FOXA3 Hepatocyte nuclear factor 3-gamma in Homo sapiens

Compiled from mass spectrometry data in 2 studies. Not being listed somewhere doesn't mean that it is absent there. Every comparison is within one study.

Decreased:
* H9 human embryonic stem cells differentiating into induced neurons by NGN2 induction | day 2 vs day 0 of neuronal differentiation | 2.2-fold (n=2)
* H9 human embryonic stem cells differentiating into induced neurons by NGN2 induction | day 4 vs day 0 of neuronal differentiation | 5.8-fold (n=2)
* H9 human embryonic stem cells differentiating into induced neurons by NGN2 induction | day 6 vs day 0 of neuronal differentiation | 6.2-fold (n=2)
* H9 human embryonic stem cells differentiating into induced neurons by NGN2 induction | day 8 vs day 0 of neuronal differentiation | 4.5-fold (n=2); this study has 2 more such comparisons

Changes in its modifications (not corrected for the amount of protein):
* S181 phosphorylation (P55318): human pluripotent stem cells differentiating into cerebral organoids | 4 days vs 0 min of differentiation | 2.3-fold lower (n=4)
* S181 phosphorylation (P55318): human pluripotent stem cells differentiating into cerebral organoids | 8 days vs 0 min of differentiation | 2.2-fold lower (n=4)